Title: SMIM7 (Small integral membrane protein 7) in Sus scrofa

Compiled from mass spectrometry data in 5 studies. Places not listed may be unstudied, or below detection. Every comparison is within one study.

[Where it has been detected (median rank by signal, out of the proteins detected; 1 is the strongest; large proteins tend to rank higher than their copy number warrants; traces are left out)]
endometrium: no. 2800 of 5100 (1 study)
granulosa cells: no. 2200 of 3100 (1 study)
longissimus dorsi muscle: no. 3100 of 5100 (1 study)
anterior pituitary cells: no. 4100 of 6400 (1 study)
pancreatic ductal organoids: no. 5800 of 8300 (1 study)